## Protein content of vehicle-treated human SH-SY5Y neuroblastoma cells [1-395 of 1583]

SH-SY5Y is a human neuroblastoma cell line widely used as a model of dopaminergic neurons. These cells were grown in serum-containing medium and given only the dilute hydrochloric acid vehicle for 24 hours, as the untreated comparison in a study of levodopa (L-DOPA) exposure. L-DOPA is the dopamine precursor used to treat Parkinson's disease and can be mistakenly built into proteins in place of tyrosine. Whole-cell protein extracts were digested and analysed by shotgun mass spectrometry.

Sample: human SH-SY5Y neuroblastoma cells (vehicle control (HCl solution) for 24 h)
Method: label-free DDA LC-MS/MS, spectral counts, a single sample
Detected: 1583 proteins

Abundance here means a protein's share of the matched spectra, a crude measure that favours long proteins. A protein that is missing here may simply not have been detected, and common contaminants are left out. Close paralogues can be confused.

1. ACTB Actin, cytoplasmic 1 — 13000 ppm
2. DYNC1H1 Cytoplasmic dynein 1 heavy chain 1 — 7800 ppm
3. PRKDC DNA-dependent protein kinase catalytic subunit — 6500 ppm
4. TUBB Tubulin beta chain — 6500 ppm
5. SPTAN1 Spectrin alpha chain, non-erythrocytic 1 — 6200 ppm
6. TUBA1B Tubulin alpha-1B chain — 6200 ppm
7. MYH10 Myosin-10 — 5900 ppm
8. SPTBN1 Spectrin beta chain, non-erythrocytic 1 — 5500 ppm
9. CLTC Clathrin heavy chain 1 — 5300 ppm
10. FLNA Filamin-A — 4900 ppm
11. MYH9 Myosin-9 — 4500 ppm
12. H4C1 Histone H4 — 4400 ppm
13. HSPA8 Heat shock cognate 71 kDa protein — 4400 ppm
14. HSP90B1 Endoplasmin — 4200 ppm
15. FASN Fatty acid synthase — 4100 ppm
16. HSPD1 60 kDa heat shock protein, mitochondrial — 4100 ppm
17. HSP90AB1 Heat shock protein HSP 90-beta — 4100 ppm
18. VIM Vimentin — 3900 ppm
19. VGF Neurosecretory protein VGF — 3500 ppm
20. NUMA1 Nuclear mitotic apparatus protein 1 — 3400 ppm
21. MAP1B Microtubule-associated protein 1B — 3400 ppm
22. H2BC5 Histone H2B type 1-D — 3300 ppm
23. TLN1 Talin-1 — 3200 ppm
24. GANAB Neutral alpha-glucosidase AB — 3100 ppm
25. HYOU1 Hypoxia up-regulated protein 1 — 3100 ppm
26. DHX9 ATP-dependent RNA helicase A — 3000 ppm
27. LMNA Prelamin-A/C — 2900 ppm
28. LRPPRC Leucine-rich PPR motif-containing protein, mitochondrial — 2900 ppm
29. GCN1 Stalled ribosome sensor GCN1 — 2900 ppm
30. EEF2 Elongation factor 2 — 2800 ppm
31. SNRNP200 U5 small nuclear ribonucleoprotein 200 kDa helicase — 2800 ppm
32. HSPA5 Endoplasmic reticulum chaperone BiP — 2700 ppm
33. ATP5F1B ATP synthase F(1) complex subunit beta, mitochondrial — 2600 ppm
34. EEF1A1 Elongation factor 1-alpha 1 — 2500 ppm
35. PKM Pyruvate kinase PKM — 2500 ppm
36. PDIA4 Protein disulfide-isomerase A4 — 2500 ppm
37. VCP Transitional endoplasmic reticulum ATPase — 2500 ppm
38. PARP1 Poly [ADP-ribose] polymerase 1 — 2500 ppm
39. HNRNPA2B1 Heterogeneous nuclear ribonucleoproteins A2/B1 — 2400 ppm
40. HNRNPM Heterogeneous nuclear ribonucleoprotein M — 2400 ppm
41. NES Nestin — 2300 ppm
42. EPRS1 Bifunctional glutamate/proline--tRNA ligase — 2300 ppm
43. PRPF8 Pre-mRNA-processing-splicing factor 8 — 2300 ppm
44. P4HB Protein disulfide-isomerase — 2300 ppm
45. ACTN1 Alpha-actinin-1 — 2200 ppm
46. CALR Calreticulin — 2200 ppm
47. SFPQ Splicing factor, proline- and glutamine-rich — 2200 ppm
48. KPNB1 Importin subunit beta-1 — 2200 ppm
49. GAPDH Glyceraldehyde-3-phosphate dehydrogenase — 2200 ppm
50. PDIA3 Protein disulfide-isomerase A3 — 2100 ppm
51. DPYSL3 Dihydropyrimidinase-related protein 3 — 2100 ppm
52. MATR3 Matrin-3 — 2100 ppm
53. ENO1 Alpha-enolase — 2100 ppm
54. YWHAE 14-3-3 protein epsilon — 2100 ppm
55. CCT5 T-complex protein 1 subunit epsilon — 2000 ppm
56. CCT2 T-complex protein 1 subunit beta — 2000 ppm
57. PSMD2 26S proteasome non-ATPase regulatory subunit 2 — 2000 ppm
58. NONO Non-POU domain-containing octamer-binding protein — 2000 ppm
59. ATP5F1A ATP synthase F(1) complex subunit alpha, mitochondrial — 2000 ppm
60. HNRNPK Heterogeneous nuclear ribonucleoprotein K — 2000 ppm
61. HSP90AA1 Heat shock protein HSP 90-alpha — 2000 ppm
62. UBA1 Ubiquitin-like modifier-activating enzyme 1 — 1900 ppm
63. LMNB1 Lamin-B1 — 1900 ppm
64. TUFM Elongation factor Tu, mitochondrial — 1800 ppm
65. IQGAP1 Ras GTPase-activating-like protein IQGAP1 — 1800 ppm
66. KIF5B Kinesin-1 heavy chain — 1800 ppm
67. TCP1 T-complex protein 1 subunit alpha — 1800 ppm
68. KTN1 Kinectin — 1800 ppm
69. HK1 Hexokinase-1 — 1700 ppm
70. CCT7 T-complex protein 1 subunit eta — 1700 ppm
71. HNRNPU Heterogeneous nuclear ribonucleoprotein U — 1700 ppm
72. XRCC5 X-ray repair cross-complementing protein 5 — 1700 ppm
73. GARS1 Glycine--tRNA ligase — 1700 ppm
74. CANX Calnexin — 1700 ppm
75. H2AC4 Histone H2A type 1-B/E — 1700 ppm
76. PPP2R1A Serine/threonine-protein phosphatase 2A 65 kDa regulatory subunit A alpha isoform — 1700 ppm
77. DPYSL2 Dihydropyrimidinase-related protein 2 — 1700 ppm
78. HSPA4 Heat shock 70 kDa protein 4 — 1700 ppm
79. TPR Nucleoprotein TPR — 1700 ppm
80. LDHA L-lactate dehydrogenase A chain — 1700 ppm
81. PLEC Plectin — 1700 ppm
82. HSPA9 Stress-70 protein, mitochondrial — 1700 ppm
83. EIF3A Eukaryotic translation initiation factor 3 subunit A — 1700 ppm
84. HADHA Trifunctional enzyme subunit alpha, mitochondrial — 1700 ppm
85. ACLY ATP-citrate synthase — 1700 ppm
86. ILF3 Interleukin enhancer-binding factor 3 — 1600 ppm
87. ATP1A1 Sodium/potassium-transporting ATPase subunit alpha-1 — 1600 ppm
88. CCT3 T-complex protein 1 subunit gamma — 1600 ppm
89. CALU Calumenin — 1600 ppm
90. PGK1 Phosphoglycerate kinase 1 — 1600 ppm
91. TOP2B DNA topoisomerase 2-beta — 1600 ppm
92. DDX5 Probable ATP-dependent RNA helicase DDX5 — 1600 ppm
93. HNRNPR Heterogeneous nuclear ribonucleoprotein R — 1600 ppm
94. QARS1 Glutamine--tRNA ligase — 1600 ppm
95. IMMT MICOS complex subunit MIC60 — 1500 ppm
96. MAP4 Microtubule-associated protein 4 — 1500 ppm
97. SF3B1 Splicing factor 3B subunit 1 — 1500 ppm
98. HSPA1A Heat shock 70 kDa protein 1A — 1500 ppm
99. RPN1 Dolichyl-diphosphooligosaccharide--protein glycosyltransferase subunit 1 — 1500 ppm
100. CAND1 Cullin-associated NEDD8-dissociated protein 1 — 1500 ppm
101. TPI1 Triosephosphate isomerase — 1500 ppm
102. COPA Coatomer subunit alpha — 1500 ppm
103. CCT8 T-complex protein 1 subunit theta — 1500 ppm
104. LARS1 Leucine--tRNA ligase, cytoplasmic — 1500 ppm
105. YARS1 Tyrosine--tRNA ligase, cytoplasmic — 1500 ppm
106. FKBP4 Peptidyl-prolyl cis-trans isomerase FKBP4 — 1500 ppm
107. UGGT1 UDP-glucose:glycoprotein glucosyltransferase 1 — 1500 ppm
108. XRCC6 X-ray repair cross-complementing protein 6 — 1500 ppm
109. FSCN1 Fascin — 1500 ppm
110. DBH Dopamine beta-hydroxylase — 1500 ppm
111. NCL Nucleolin — 1500 ppm
112. GDI1 Rab GDP dissociation inhibitor alpha — 1500 ppm
113. EFTUD2 116 kDa U5 small nuclear ribonucleoprotein component — 1500 ppm
114. EIF4A1 Eukaryotic initiation factor 4A-I — 1500 ppm
115. CHGB Secretogranin-1 — 1500 ppm
116. FERMT2 Fermitin family homolog 2 — 1400 ppm
117. ANXA5 Annexin A5 — 1400 ppm
118. SERPINH1 Serpin H1 — 1400 ppm
119. ATP2A2 Sarcoplasmic/endoplasmic reticulum calcium ATPase 2 — 1400 ppm
120. IARS1 Isoleucine--tRNA ligase, cytoplasmic — 1400 ppm
121. ACTN4 Alpha-actinin-4 — 1400 ppm
122. GAP43 Neuromodulin — 1400 ppm
123. PTBP1 Polypyrimidine tract-binding protein 1 — 1400 ppm
124. STIP1 Stress-induced-phosphoprotein 1 — 1400 ppm
125. SND1 Staphylococcal nuclease domain-containing protein 1 — 1400 ppm
126. FLNB Filamin-B — 1400 ppm
127. HSPH1 Heat shock protein 105 kDa — 1400 ppm
128. HNRNPA1 Heterogeneous nuclear ribonucleoprotein A1 — 1400 ppm
129. FUBP1 Far upstream element-binding protein 1 — 1300 ppm
130. MCM2 DNA replication licensing factor MCM2 — 1300 ppm
131. PDIA6 Protein disulfide-isomerase A6 — 1300 ppm
132. NASP Nuclear autoantigenic sperm protein — 1300 ppm
133. TRIM28 Transcription intermediary factor 1-beta — 1300 ppm
134. CHD4 Chromodomain-helicase-DNA-binding protein 4 — 1300 ppm
135. VARS1 Valine--tRNA ligase — 1300 ppm
136. CCT6A T-complex protein 1 subunit zeta — 1300 ppm
137. XPO1 Exportin-1 — 1300 ppm
138. MACROH2A1 Core histone macro-H2A.1 — 1300 ppm
139. PHGDH D-3-phosphoglycerate dehydrogenase — 1300 ppm
140. PHB2 Prohibitin-2 — 1300 ppm
141. CSE1L Exportin-2 — 1300 ppm
142. HNRNPL Heterogeneous nuclear ribonucleoprotein L — 1300 ppm
143. PABPC1 Polyadenylate-binding protein 1 — 1300 ppm
144. IPO5 Importin-5 — 1300 ppm
145. EIF3B Eukaryotic translation initiation factor 3 subunit B — 1300 ppm
146. CTNNA1 Catenin alpha-1 — 1300 ppm
147. PHB1 Prohibitin 1 — 1300 ppm
148. DDX21 Nucleolar RNA helicase 2 — 1300 ppm
149. LMNB2 Lamin-B2 — 1300 ppm
150. RPS27A Ubiquitin-ribosomal protein eS31 fusion protein — 1200 ppm
151. PRKCSH Glucosidase 2 subunit beta — 1200 ppm
152. DDX39B Spliceosome RNA helicase DDX39B — 1200 ppm
153. IDH2 Isocitrate dehydrogenase [NADP], mitochondrial — 1200 ppm
154. AARS1 Alanine--tRNA ligase, cytoplasmic — 1200 ppm
155. EIF4G1 Eukaryotic translation initiation factor 4 gamma 1 — 1200 ppm
156. ANXA2 Annexin A2 — 1200 ppm
157. SHMT2 Serine hydroxymethyltransferase, mitochondrial — 1200 ppm
158. NUP205 Nuclear pore complex protein Nup205 — 1200 ppm
159. CFL1 Cofilin-1 — 1200 ppm
160. DNM1L Dynamin-1-like protein — 1200 ppm
161. CAP1 Adenylyl cyclase-associated protein 1 — 1200 ppm
162. HNRNPA3 Heterogeneous nuclear ribonucleoprotein A3 — 1200 ppm
163. LDHB L-lactate dehydrogenase B chain — 1200 ppm
164. CKB Creatine kinase B-type — 1200 ppm
165. TAGLN2 Transgelin-2 — 1200 ppm
166. PFN1 Profilin-1 — 1200 ppm
167. DBN1 Drebrin — 1200 ppm
168. ANXA6 Annexin A6 — 1200 ppm
169. CAD Multifunctional protein CAD — 1200 ppm
170. ATIC Bifunctional purine biosynthesis protein ATIC — 1200 ppm
171. GTF2I General transcription factor II-I — 1200 ppm
172. AP2B1 AP-2 complex subunit beta — 1200 ppm
173. GART Trifunctional purine biosynthetic protein adenosine-3 — 1200 ppm
174. EZR Ezrin — 1200 ppm
175. MCM6 DNA replication licensing factor MCM6 — 1200 ppm
176. DDX3X ATP-dependent RNA helicase DDX3X — 1200 ppm
177. RUVBL2 RuvB-like 2 — 1200 ppm
178. GNAS Guanine nucleotide-binding protein G(s) subunit alpha isoforms short — 1100 ppm
179. HNRNPH1 Heterogeneous nuclear ribonucleoprotein H — 1100 ppm
180. LONP1 Lon protease homolog, mitochondrial — 1100 ppm
181. RARS1 Arginine--tRNA ligase, cytoplasmic — 1100 ppm
182. SF3B2 Splicing factor 3B subunit 2 — 1100 ppm
183. RPN2 Dolichyl-diphosphooligosaccharide--protein glycosyltransferase subunit 2 — 1100 ppm
184. MCM4 DNA replication licensing factor MCM4 — 1100 ppm
185. USP5 Ubiquitin carboxyl-terminal hydrolase 5 — 1100 ppm
186. PPIA Peptidyl-prolyl cis-trans isomerase A — 1100 ppm
187. HMGB1 High mobility group protein B1 — 1100 ppm
188. SMARCA5 SWI/SNF-related matrix-associated actin-dependent regulator of chromatin subfamily A member 5 — 1100 ppm
189. ESYT1 Extended synaptotagmin-1 — 1100 ppm
190. MCM7 DNA replication licensing factor MCM7 — 1100 ppm
191. PSMC3 26S proteasome regulatory subunit 6A — 1100 ppm
192. ABCB1 ATP-dependent translocase ABCB1 — 1100 ppm
193. MDH2 Malate dehydrogenase, mitochondrial — 1100 ppm
194. NARS1 Asparagine--tRNA ligase, cytoplasmic — 1100 ppm
195. IARS2 Isoleucine--tRNA ligase, mitochondrial — 1100 ppm
196. KIF21A Kinesin-like protein KIF21A — 1100 ppm
197. WARS1 Tryptophan--tRNA ligase, cytoplasmic — 1100 ppm
198. EIF5A Eukaryotic translation initiation factor 5A-1 — 1100 ppm
199. MCM3 DNA replication licensing factor MCM3 — 1100 ppm
200. EIF4A3 Eukaryotic initiation factor 4A-III — 1100 ppm
201. PPIB Peptidyl-prolyl cis-trans isomerase B — 1100 ppm
202. SEC31A Protein transport protein Sec31A — 1100 ppm
203. NUCB1 Nucleobindin-1 — 1000 ppm
204. SERBP1 SERPINE1 mRNA-binding protein 1 — 1000 ppm
205. PGD 6-phosphogluconate dehydrogenase, decarboxylating — 1000 ppm
206. PRPF19 Pre-mRNA-processing factor 19 — 1000 ppm
207. RPS3 Small ribosomal subunit protein uS3 — 1000 ppm
208. PAICS Bifunctional phosphoribosylaminoimidazole carboxylase/phosphoribosylaminoimidazole succinocarboxamide synthetase — 1000 ppm
209. PSMD1 26S proteasome non-ATPase regulatory subunit 1 — 1000 ppm
210. PCBP1 Poly(rC)-binding protein 1 — 1000 ppm
211. ERO1A ERO1-like protein alpha — 1000 ppm
212. SEPTIN9 Septin-9 — 1000 ppm
213. ILF2 Interleukin enhancer-binding factor 2 — 1000 ppm
214. CCT4 T-complex protein 1 subunit delta — 1000 ppm
215. MCM5 DNA replication licensing factor MCM5 — 1000 ppm
216. TPM4 Tropomyosin alpha-4 chain — 1000 ppm
217. NUP93 Nuclear pore complex protein Nup93 — 1000 ppm
218. COPB1 Coatomer subunit beta — 1000 ppm
219. CCAR2 Cell cycle and apoptosis regulator protein 2 — 1000 ppm
220. SF3B3 Splicing factor 3B subunit 3 — 1000 ppm
221. SSRP1 FACT complex subunit SSRP1 — 1000 ppm
222. SLC25A13 Electrogenic aspartate/glutamate antiporter SLC25A13, mitochondrial — 1000 ppm
223. DHX15 ATP-dependent RNA helicase DHX15 — 1000 ppm
224. EEF1G Elongation factor 1-gamma — 1000 ppm
225. SLC25A5 ADP/ATP translocase 2 — 1000 ppm
226. NPEPPS Puromycin-sensitive aminopeptidase — 950 ppm
227. PRDX6 Peroxiredoxin-6 — 950 ppm
228. RPL4 Large ribosomal subunit protein uL4 — 950 ppm
229. RUVBL1 RuvB-like 1 — 950 ppm
230. H3C1 Histone H3.1 — 950 ppm
231. SF3A1 Splicing factor 3A subunit 1 — 950 ppm
232. RACK1 Small ribosomal subunit protein RACK1 — 950 ppm
233. EML4 Echinoderm microtubule-associated protein-like 4 — 950 ppm
234. TKT Transketolase — 950 ppm
235. HSPB1 Heat shock protein beta-1 — 950 ppm
236. MARS1 Methionine--tRNA ligase, cytoplasmic — 950 ppm
237. SEPTIN6 Septin-6 — 950 ppm
238. NME2 Nucleoside diphosphate kinase B — 950 ppm
239. IGF2BP3 Insulin-like growth factor 2 mRNA-binding protein 3 — 950 ppm
240. PA2G4 Proliferation-associated protein 2G4 — 950 ppm
241. ITGB1 Integrin beta-1 — 950 ppm
242. VCL Vinculin — 950 ppm
243. CTNNB1 Catenin beta-1 — 950 ppm
244. OGDH 2-oxoglutarate dehydrogenase complex component E1 — 950 ppm
245. TMPO Lamina-associated polypeptide 2, isoforms beta/gamma — 890 ppm
246. RAN GTP-binding nuclear protein Ran — 890 ppm
247. SEPTIN2 Septin-2 — 890 ppm
248. THRAP3 Thyroid hormone receptor-associated protein 3 — 890 ppm
249. GPI Glucose-6-phosphate isomerase — 890 ppm
250. HSD17B10 3-hydroxyacyl-CoA dehydrogenase type-2 — 890 ppm
251. HNRNPD Heterogeneous nuclear ribonucleoprotein D0 — 890 ppm
252. RPL6 Large ribosomal subunit protein eL6 — 890 ppm
253. MYBBP1A Myb-binding protein 1A — 890 ppm
254. TCOF1 Treacle protein — 890 ppm
255. SRSF1 Serine/arginine-rich splicing factor 1 — 890 ppm
256. RPS4X Small ribosomal subunit protein eS4, X isoform — 890 ppm
257. PGM1 Phosphoglucomutase-1 — 890 ppm
258. YBX1 Y-box-binding protein 1 — 890 ppm
259. CKAP4 Cytoskeleton-associated protein 4 — 890 ppm
260. TARS1 Threonine--tRNA ligase 1, cytoplasmic — 890 ppm
261. NOMO1 BOS complex subunit NOMO1 — 890 ppm
262. RBMX RNA-binding motif protein, X chromosome — 890 ppm
263. TOP1 DNA topoisomerase 1 — 890 ppm
264. DPYSL5 Dihydropyrimidinase-related protein 5 — 890 ppm
265. PSIP1 PC4 and SFRS1-interacting protein — 890 ppm
266. ALDOA Fructose-bisphosphate aldolase A — 890 ppm
267. RPL3 Large ribosomal subunit protein uL3 — 890 ppm
268. MYO1B Unconventional myosin-Ib — 890 ppm
269. MTHFD1 C-1-tetrahydrofolate synthase, cytoplasmic — 890 ppm
270. YWHAQ 14-3-3 protein theta — 890 ppm
271. INA Alpha-internexin — 890 ppm
272. PSMD11 26S proteasome non-ATPase regulatory subunit 11 — 890 ppm
273. DDB1 DNA damage-binding protein 1 — 840 ppm
274. MSH2 DNA mismatch repair protein Msh2 — 840 ppm
275. PSMC2 26S proteasome regulatory subunit 7 — 840 ppm
276. TUBB3 Tubulin beta-3 chain — 840 ppm
277. HNRNPH3 Heterogeneous nuclear ribonucleoprotein H3 — 840 ppm
278. MANF Mesencephalic astrocyte-derived neurotrophic factor — 840 ppm
279. RPLP0 Large ribosomal subunit protein uL10 — 840 ppm
280. PSAP Prosaposin — 840 ppm
281. NCAM1 Neural cell adhesion molecule 1 — 840 ppm
282. RAB7A Ras-related protein Rab-7a — 840 ppm
283. RPS3A Small ribosomal subunit protein eS1 — 840 ppm
284. NOP58 Nucleolar protein 58 — 840 ppm
285. AHCY Adenosylhomocysteinase — 840 ppm
286. CALM1 Calmodulin-1 — 840 ppm
287. NPM1 Nucleophosmin — 840 ppm
288. RTCB RNA-splicing ligase RtcB homolog — 840 ppm
289. PSME2 Proteasome activator complex subunit 2 — 840 ppm
290. DDX17 Probable ATP-dependent RNA helicase DDX17 — 840 ppm
291. KHSRP Far upstream element-binding protein 2 — 840 ppm
292. DARS1 Aspartate--tRNA ligase, cytoplasmic — 840 ppm
293. FH Fumarate hydratase, mitochondrial — 840 ppm
294. CACYBP Calcyclin-binding protein — 840 ppm
295. ACTR3 Actin-related protein 3 — 840 ppm
296. ADAR Double-stranded RNA-specific adenosine deaminase — 840 ppm
297. CEP170 Centrosomal protein of 170 kDa — 840 ppm
298. PSMC4 26S proteasome regulatory subunit 6B — 840 ppm
299. SMARCA4 SWI/SNF-related matrix-associated actin-dependent regulator of chromatin subfamily A member 4 — 840 ppm
300. HSD17B4 Peroxisomal multifunctional enzyme type 2 — 840 ppm
301. CACNA2D1 Voltage-dependent calcium channel subunit alpha-2/delta-1 — 840 ppm
302. HADHB Trifunctional enzyme subunit beta, mitochondrial — 840 ppm
303. PSMD13 26S proteasome non-ATPase regulatory subunit 13 — 840 ppm
304. SMC3 Structural maintenance of chromosomes protein 3 — 840 ppm
305. SUPT16H FACT complex subunit SPT16 — 840 ppm
306. IPO7 Importin-7 — 840 ppm
307. LGALS1 Galectin-1 — 780 ppm
308. STRAP Serine-threonine kinase receptor-associated protein — 780 ppm
309. ACIN1 Apoptotic chromatin condensation inducer in the nucleus — 780 ppm
310. AHNAK Neuroblast differentiation-associated protein AHNAK — 780 ppm
311. HUWE1 E3 ubiquitin-protein ligase HUWE1 — 780 ppm
312. RPSA Small ribosomal subunit protein uS2 — 780 ppm
313. PSMC5 26S proteasome regulatory subunit 8 — 780 ppm
314. PDCD6IP Programmed cell death 6-interacting protein — 780 ppm
315. STXBP1 Syntaxin-binding protein 1 — 780 ppm
316. ACO2 Aconitate hydratase, mitochondrial — 780 ppm
317. SMARCC1 SWI/SNF complex subunit SMARCC1 — 780 ppm
318. FLOT1 Flotillin-1 — 780 ppm
319. RPL7 Large ribosomal subunit protein uL30 — 780 ppm
320. SARS1 Serine--tRNA ligase, cytoplasmic — 780 ppm
321. SFXN1 Sideroflexin-1 — 780 ppm
322. STOML2 Stomatin-like protein 2, mitochondrial — 780 ppm
323. UBAP2L Ubiquitin-associated protein 2-like — 780 ppm
324. YWHAG 14-3-3 protein gamma — 780 ppm
325. DCTN1 Dynactin subunit 1 — 780 ppm
326. NDUFS1 NADH-ubiquinone oxidoreductase 75 kDa subunit, mitochondrial — 780 ppm
327. NOP56 Nucleolar protein 56 — 780 ppm
328. ALCAM CD166 antigen — 780 ppm
329. G3BP1 Ras GTPase-activating protein-binding protein 1 — 780 ppm
330. PRDX1 Peroxiredoxin-1 — 780 ppm
331. ERP44 Endoplasmic reticulum resident protein 44 — 780 ppm
332. RPL12 Large ribosomal subunit protein uL11 — 780 ppm
333. ARHGDIA Rho GDP-dissociation inhibitor 1 — 780 ppm
334. RPS12 Small ribosomal subunit protein eS12 — 780 ppm
335. EIF3L Eukaryotic translation initiation factor 3 subunit L — 780 ppm
336. APEX1 DNA repair nuclease/redox regulator APEX1 — 780 ppm
337. PFKP ATP-dependent 6-phosphofructokinase, platelet type — 780 ppm
338. EIF3CL Eukaryotic translation initiation factor 3 subunit C-like protein — 780 ppm
339. TRAP1 Heat shock protein 75 kDa, mitochondrial — 780 ppm
340. GNB2 Guanine nucleotide-binding protein G(I)/G(S)/G(T) subunit beta-2 — 780 ppm
341. PPP1CA Serine/threonine-protein phosphatase PP1-alpha catalytic subunit — 730 ppm
342. NNT NAD(P) transhydrogenase, mitochondrial — 730 ppm
343. ATAD3A ATPase family AAA domain-containing protein 3A — 730 ppm
344. NT5DC2 5'-nucleotidase domain-containing protein 2 — 730 ppm
345. BCAP31 B-cell receptor-associated protein 31 — 730 ppm
346. LAP3 Cytosol aminopeptidase — 730 ppm
347. HDGF Hepatoma-derived growth factor — 730 ppm
348. CHGA Chromogranin-A — 730 ppm
349. RPS2 Small ribosomal subunit protein uS5 — 730 ppm
350. DEK Protein DEK — 730 ppm
351. CDK6 Cyclin-dependent kinase 6 — 730 ppm
352. PSMD3 26S proteasome non-ATPase regulatory subunit 3 — 730 ppm
353. CTTN Src substrate cortactin — 730 ppm
354. DDX1 ATP-dependent RNA helicase DDX1 — 730 ppm
355. CPNE1 Copine-1 — 730 ppm
356. FUBP3 Far upstream element-binding protein 3 — 730 ppm
357. VAT1 Synaptic vesicle membrane protein VAT-1 homolog — 730 ppm
358. PSMD6 26S proteasome non-ATPase regulatory subunit 6 — 730 ppm
359. PGAM1 Phosphoglycerate mutase 1 — 730 ppm
360. SSB Lupus La protein — 730 ppm
361. NDUFS3 NADH dehydrogenase [ubiquinone] iron-sulfur protein 3, mitochondrial — 730 ppm
362. GLUD1 Glutamate dehydrogenase 1, mitochondrial — 730 ppm
363. CS Citrate synthase, mitochondrial — 730 ppm
364. UBQLN1 Ubiquilin-1 — 730 ppm
365. BAZ1B Tyrosine-protein kinase BAZ1B — 730 ppm
366. ARPC2 Actin-related protein 2/3 complex subunit 2 — 730 ppm
367. TXNDC5 Thioredoxin domain-containing protein 5 — 730 ppm
368. EEF1A2 Elongation factor 1-alpha 2 — 730 ppm
369. UBA2 SUMO-activating enzyme subunit 2 — 730 ppm
370. TUBA1A Tubulin alpha-1A chain — 730 ppm
371. MTCH2 Mitochondrial carrier homolog 2 — 730 ppm
372. GLG1 Golgi apparatus protein 1 — 730 ppm
373. SAFB Scaffold attachment factor B1 — 730 ppm
374. KLC1 Kinesin light chain 1 — 730 ppm
375. CBS Cystathionine beta-synthase — 730 ppm
376. HNRNPC Heterogeneous nuclear ribonucleoproteins C1/C2 — 730 ppm
377. WDR1 WD repeat-containing protein 1 — 730 ppm
378. CLIC4 Chloride intracellular channel protein 4 — 670 ppm
379. LRRC59 Leucine-rich repeat-containing protein 59 — 670 ppm
380. RAD23B UV excision repair protein RAD23 homolog B — 670 ppm
381. GSTP1 Glutathione S-transferase P — 670 ppm
382. DLD Dihydrolipoyl dehydrogenase, mitochondrial — 670 ppm
383. DPP3 Dipeptidyl peptidase 3 — 670 ppm
384. UCHL1 Ubiquitin carboxyl-terminal hydrolase isozyme L1 — 670 ppm
385. BCLAF1 Bcl-2-associated transcription factor 1 — 670 ppm
386. HSPE1 10 kDa heat shock protein, mitochondrial — 670 ppm
387. NAP1L4 Nucleosome assembly protein 1-like 4 — 670 ppm
388. BASP1 Brain acid soluble protein 1 — 670 ppm
389. ALYREF THO complex subunit 4 — 670 ppm
390. RALY RNA-binding protein Raly — 670 ppm
391. RAB1B Ras-related protein Rab-1B — 670 ppm
392. PARK7 Parkinson disease protein 7 — 670 ppm
393. OTUB1 Ubiquitin thioesterase OTUB1 — 670 ppm
394. EIF3E Eukaryotic translation initiation factor 3 subunit E — 670 ppm
395. CBX5 Chromobox protein homolog 5 — 670 ppm

The most abundant proteins are cytoskeletal (actin, tubulins, spectrins, non-muscle myosins, filamin) and chaperones, including several endoplasmic reticulum folding proteins such as endoplasmin, BiP, calreticulin and protein disulfide-isomerases. The neurosecretory protein VGF and the intermediate filament nestin fit the neuronal, progenitor-like character of this line. Values are each protein's share of all spectra, not absolute amounts. Spectral counts favour very long proteins, so giants like cytoplasmic dynein heavy chain and DNA-PK rank higher than their molar abundance would suggest.